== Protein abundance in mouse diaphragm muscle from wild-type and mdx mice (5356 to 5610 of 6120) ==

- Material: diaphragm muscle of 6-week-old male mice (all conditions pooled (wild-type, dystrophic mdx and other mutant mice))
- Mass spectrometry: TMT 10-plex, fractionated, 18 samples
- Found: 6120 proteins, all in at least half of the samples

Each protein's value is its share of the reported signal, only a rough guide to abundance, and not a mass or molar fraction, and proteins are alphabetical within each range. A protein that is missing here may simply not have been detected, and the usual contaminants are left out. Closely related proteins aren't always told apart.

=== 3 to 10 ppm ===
Abcd4 (Lysosomal cobalamin transporter ABCD4); Abtb1 (Ankyrin repeat and BTB/POZ domain-containing protein 1); Adar (Double-stranded RNA-specific adenosine deaminase); Alg2 (Alpha-1,3/1,6-mannosyltransferase ALG2); Alg9 (Alpha-1,2-mannosyltransferase ALG9); Amfr (E3 ubiquitin-protein ligase AMFR); Ankrd27 (Ankyrin repeat domain-containing protein 27); Arhgef15 (Rho guanine nucleotide exchange factor 15); Arhgef17 (Rho guanine nucleotide exchange factor 17); Arl2bp (ADP-ribosylation factor-like protein 2-binding protein); Arl6ip4 (ADP-ribosylation factor-like protein 6-interacting protein 4); Arsa (Arylsulfatase A); Atp11a (Phospholipid-transporting ATPase IH); Atp6v0a2 (V-type proton ATPase 116 kDa subunit a 2); B3glct (Beta-1,3-glucosyltransferase); Baiap2 (BAR/IMD domain-containing adapter protein 2); Bcas3 (BCAS3 microtubule associated cell migration factor); Bet1 (BET1 homolog); Bloc1s1 (Biogenesis of lysosome-related organelles complex 1 subunit 1); Bloc1s5 (Biogenesis of lysosome-related organelles complex 1 subunit 5); Brpf1 (Peregrin); C1qtnf9 (Complement C1q and tumor necrosis factor-related protein 9); Cacfd1 (Calcium channel flower homolog); Carmil1 (F-actin-uncapping protein LRRC16A); Castor2 (Cytosolic arginine sensor for mTORC1 subunit 2); Ccs (Copper chaperone for superoxide dismutase); Ccser2 (Serine-rich coiled-coil domain-containing protein 2); Cd180 (CD180 antigen); Cd55 (Complement decay-accelerating factor, GPI-anchored).
Cd5l (CD5 antigen-like); Cdc42ep1 (Cdc42 effector protein 1); Cep112 (Centrosomal protein of 112 kDa); Chdh (Choline dehydrogenase, mitochondrial); Chga (Chromogranin-A); Chpt1 (Cholinephosphotransferase 1); Cln5 (Bis(monoacylglycero)phosphate synthase CLN5); Coa6 (Cytochrome c oxidase assembly factor 6 homolog); Cog1 (Conserved oligomeric Golgi complex subunit 1); Commd6 (COMM domain-containing protein 6); Cox10 (Protoheme IX farnesyltransferase, mitochondrial); Cpeb4 (Cytoplasmic polyadenylation element-binding protein 4); Csf1r (Macrophage colony-stimulating factor 1 receptor); Csnk1e (Casein kinase I isoform epsilon); Cstf2t (Cleavage stimulation factor subunit 2 tau variant); Cwf19l1 (CWF19-like protein 1); Cwf19l2 (CWF19-like protein 2); Cyp4f14/Cyp4f3 (Leukotriene-B4 omega-hydroxylase 3); Daam2 (Disheveled-associated activator of morphogenesis 2); Dapp1 (Dual adapter for phosphotyrosine and 3-phosphotyrosine and 3-phosphoinositide); Dcaf5 (DDB1- and CUL4-associated factor 5); Ddx56 (Probable ATP-dependent RNA helicase DDX56); Dennd1b (DENN domain-containing protein 1B); Dgat2 (Diacylglycerol O-acyltransferase 2); Dhps (Deoxyhypusine synthase); Dhrs13 (Dehydrogenase/reductase SDR family member 13); Dhx32 (Putative pre-mRNA-splicing factor ATP-dependent RNA helicase DHX32); Dhx58 (ATP-dependent RNA helicase DHX58); Dipk2a (Divergent protein kinase domain 2A).
Dis3l (DIS3-like exonuclease 1); Dnajc15 (DnaJ homolog subfamily C member 15); Dnttip1 (Deoxynucleotidyltransferase terminal-interacting protein 1); Dok1 (Docking protein 1); Dyrk1a (Dual specificity tyrosine-phosphorylation-regulated kinase 1A); Ear3 (Eosinophil cationic-type ribonuclease 3); Ebf2/Ebf3/Ebf4 (Transcription factor COE2); Eef1akmt2 (EEF1A lysine methyltransferase 2); Eif4e2 (Eukaryotic translation initiation factor 4E type 2); Emc6 (ER membrane protein complex subunit 6); Eps8l2 (Epidermal growth factor receptor kinase substrate 8-like protein 2); Etnk1 (Ethanolamine kinase 1); Exosc4 (Exosome complex component RRP41); F11r (Junctional adhesion molecule A); Fam241a (Uncharacterized protein FAM241A); Fbll1 (RNA 2'-O-methyltransferase FBLL1); Fbp1 (Fructose-1,6-bisphosphatase 1); Fbxo28 (F-box only protein 28); Fbxo38 (F-box only protein 38); Fes (Tyrosine-protein kinase Fes/Fps); Fgfrl1 (Fibroblast growth factor receptor-like 1); Fggy (FGGY carbohydrate kinase domain-containing protein); Fitm1 (Fat storage-inducing transmembrane protein 1); Fli1 (Friend leukemia integration 1 transcription factor); Flrt2 (Leucine-rich repeat transmembrane protein FLRT2); Focad (Focadhesin); Foxo3/Foxo6/Foxo1 (Forkhead box protein O3); Fyn (Tyrosine-protein kinase Fyn); Gas1 (Growth arrest-specific protein 1).
Gimap1 (GTPase IMAP family member 1); Gpr108 (Protein GPR108); Hal (Histidine ammonia-lyase); Hs6st1 (Heparan-sulfate 6-O-sulfotransferase 1); Hykk (Hydroxylysine kinase); Ifi202 (Interferon-activable protein 202); Igf2 (Insulin-like growth factor 2); Igfbp4 (Insulin-like growth factor-binding protein 4); Il6st (Interleukin-6 receptor subunit beta); Ints11 (Integrator complex subunit 11); Ireb2 (Iron-responsive element-binding protein 2); Itgbl1 (Integrin beta-like protein 1); Kcnab2 (Voltage-gated potassium channel subunit beta-2); Kctd10 (BTB/POZ domain-containing adapter for CUL3-mediated RhoA degradation protein 3); Kdelr3/Kdelr2 (ER lumen protein-retaining receptor 3); Kdm5a (Lysine-specific demethylase 5A); Kiaa2013 (Uncharacterized protein KIAA2013); Kif5c (Kinesin heavy chain isoform 5C); Kri1 (Protein KRI1 homolog); Krr1 (KRR1 small subunit processome component homolog); Lage3 (EKC/KEOPS complex subunit Lage3); Lpcat2 (Lysophosphatidylcholine acyltransferase 2); Lsm1 (U6 snRNA-associated Sm-like protein LSm1); Magi1 (Membrane-associated guanylate kinase, WW and PDZ domain-containing protein 1); Map1lc3a (Microtubule-associated protein 1 light chain 3 alpha); Map7 (Ensconsin); Matn1 (Matrilin-1); Mcub (Calcium uniporter regulatory subunit MCUb, mitochondrial); Med12/Med12l (Mediator of RNA polymerase II transcription subunit 12).
Med28 (Mediator of RNA polymerase II transcription subunit 28); Med4 (Mediator of RNA polymerase II transcription subunit 4); Mef2a/Mef2c/Mef2d (Myocyte-specific enhancer factor 2A); Metap1d (Methionine aminopeptidase 1D, mitochondrial); Mettl22 (Methyltransferase-like protein 22); Mettl3 (N(6)-adenosine-methyltransferase catalytic subunit METTL3); Mme (Neprilysin); Morc3 (MORC family CW-type zinc finger protein 3); Morf4l2 (Mortality factor 4-like protein 2); Mpp7 (MAGUK p55 subfamily member 7); Mrpl52 (Large ribosomal subunit protein mL52); Mtif3 (Translation initiation factor IF-3, mitochondrial); Mtmr9 (Myotubularin-related protein 9); Mtss1 (Protein MTSS 1); Naa20 (N-alpha-acetyltransferase 20); Nat2 (Arylamine N-acetyltransferase 2); Natd1 (Protein NATD1); Nckipsd (NCK-interacting protein with SH3 domain); Nfkbia (NF-kappa-B inhibitor alpha); Nfyb (Nuclear transcription factor Y subunit beta); Nmd3 (60S ribosomal export protein NMD3); Nsd1 (Histone-lysine N-methyltransferase, H3 lysine-36 specific); Ntaq1 (Protein N-terminal glutamine amidohydrolase); Nudt6 (Nucleoside diphosphate-linked moiety X motif 6); Numbl (Numb-like protein); Os9 (Protein OS-9); Pak1 (Serine/threonine-protein kinase PAK 1); Panx1 (Pannexin-1); Parp12 (Protein mono-ADP-ribosyltransferase PARP12).
Parvg (Gamma-parvin); Paxbp1 (PAX3- and PAX7-binding protein 1); Pcbp4 (Poly(rC)-binding protein 4); Pck1 (Phosphoenolpyruvate carboxykinase, cytosolic [GTP]); Pcp4l1 (Purkinje cell protein 4-like protein 1); Pdk3 ([Pyruvate dehydrogenase (acetyl-transferring)] kinase isozyme 3, mitochondrial); Pex11b (Peroxisomal membrane protein 11B); Phkg2 (Phosphorylase b kinase gamma catalytic chain, liver/testis isoform); Pi4kb (Phosphatidylinositol 4-kinase beta); Pla2g6 (85/88 kDa calcium-independent phospholipase A2); Plcd4 (1-phosphatidylinositol 4,5-bisphosphate phosphodiesterase delta-4); Plekha1 (Pleckstrin homology domain-containing family A member 1); Plxna4 (Plexin-A4); Pmm1 (Phosphomannomutase 1); Poglut2 (Protein O-glucosyltransferase 2); Polr1d (DNA-directed RNA polymerases I and III subunit RPAC2); Pomp (Proteasome maturation protein); Ppargc1a (Peroxisome proliferator-activated receptor gamma coactivator 1-alpha); Ppig (Peptidyl-prolyl cis-trans isomerase G); Ppp4c (Serine/threonine-protein phosphatase 4 catalytic subunit); Prag1 (Inactive tyrosine-protein kinase PRAG1); Prorp (Mitochondrial ribonuclease P catalytic subunit); Prpf38a (Pre-mRNA-splicing factor 38A); Psph (Phosphoserine phosphatase); Ptpn3 (Tyrosine-protein phosphatase non-receptor type 3); Ptprj (Receptor-type tyrosine-protein phosphatase eta); Pus7l (Pseudouridylate synthase PUS7L); Q8WUR0 (Protein C19orf12 homolog); Rab28 (Ras-related protein Rab-28).
Rab6b (Ras-related protein Rab-6B); Rabepk (Rab9 effector protein with kelch motifs); Raf1 (RAF proto-oncogene serine/threonine-protein kinase); Rb1 (Retinoblastoma-associated protein); Rbks (Ribokinase); Rcan1 (Calcipressin-1); Rchy1 (RING finger and CHY zinc finger domain-containing protein 1); Rfc2 (Replication factor C subunit 2); Rhoj (Rho-related GTP-binding protein RhoJ); Ripk2 (Receptor-interacting serine/threonine-protein kinase 2); Rit1 (GTP-binding protein Rit1); Rpp30 (Ribonuclease P protein subunit p30); Rps29 (Small ribosomal subunit protein uS14); Rpusd2 (Pseudouridylate synthase RPUSD2); Rrp1b (Ribosomal RNA processing protein 1 homolog B); Rsrc2 (Arginine/serine-rich coiled-coil protein 2); Samd1 (Sterile alpha motif domain-containing protein 1); Serpinb8 (Serpin B8); Setd2 (Histone-lysine N-methyltransferase SETD2); Sfrp1 (Secreted frizzled-related protein 1); Slc43a2 (Large neutral amino acids transporter small subunit 4); Slc7a5 (Large neutral amino acids transporter small subunit 1); Slc7a8 (Large neutral amino acids transporter small subunit 2); Slc9a9 (Sodium/hydrogen exchanger 9); Smarcd1 (SWI/SNF-related matrix-associated actin-dependent regulator of chromatin subfamily D member 1); Sp1 (Transcription factor Sp1); Srp19 (Signal recognition particle 19 kDa protein); Ssna1 (Microtubule nucleation factor SSNA1); Stn1 (CST complex subunit STN1).
Stx6 (Syntaxin-6); Sugp1 (SURP and G-patch domain-containing protein 1); Suz12 (Polycomb protein Suz12); Taf12 (Transcription initiation factor TFIID subunit 12); Tasor (Protein TASOR); Tbc1d13 (TBC1 domain family member 13); Tbc1d20 (TBC1 domain family member 20); Tbck (TBC domain-containing protein kinase-like protein); Tbxas1 (Thromboxane-A synthase); Tcf25 (Ribosome quality control complex subunit TCF25); Terf2ip (Telomeric repeat-binding factor 2-interacting protein 1); Tgfbr3 (Transforming growth factor beta receptor type 3); Them6 (Protein THEM6); Themis2 (Protein THEMIS2); Tle3 (Transducin-like enhancer protein 3); Tmem115 (Transmembrane protein 115); Tmem120b (Transmembrane protein 120B); Tmem168 (Transmembrane protein 168); Tmem176b (Transmembrane protein 176B); Tmem230 (Transmembrane protein 230); Tmem259 (Membralin); Tnfaip8 (Tumor necrosis factor alpha-induced protein 8); Tnk2 (Activated CDC42 kinase 1); Tom1l1 (TOM1-like protein 1); Trappc1 (Trafficking protein particle complex subunit 1); Trim56 (E3 ubiquitin-protein ligase TRIM56); Trmt1l (tRNA (guanine(27)-N(2))-dimethyltransferase); Trpm4 (Transient receptor potential cation channel subfamily M member 4); Trpv2 (Transient receptor potential cation channel subfamily V member 2).
Trub1 (Pseudouridylate synthase TRUB1); Tsc2 (Tuberin); Ttl (Tubulin--tyrosine ligase); Tyw3 (tRNA wybutosine-synthesizing protein 3 homolog); Ulk1 (Serine/threonine-protein kinase ULK1); Usp48 (Ubiquitin carboxyl-terminal hydrolase 48); Vamp1 (Vesicle-associated membrane protein 1); Wbp2 (WW domain-binding protein 2); Wbp4 (WW domain-binding protein 4); Wdfy2 (WD repeat and FYVE domain-containing protein 2); Wdr43 (WD repeat-containing protein 43); Wdr46 (WD repeat-containing protein 46); Wdr5 (WD repeat-containing protein 5); Wipi2 (WD repeat domain phosphoinositide-interacting protein 2); Wls (Protein wntless homolog); Zbp1 (Z-DNA-binding protein 1); Zc2hc1a (Zinc finger C2HC domain-containing protein 1A); Zdbf2 (DBF4-type zinc finger-containing protein 2 homolog); Zdhhc5 (Palmitoyltransferase ZDHHC5); Zfand5 (AN1-type zinc finger protein 5); Zfp36l1 (mRNA decay activator protein ZFP36L1); Znf787 (Zinc finger protein 787); Zswim8 (Zinc finger SWIM domain-containing protein 8).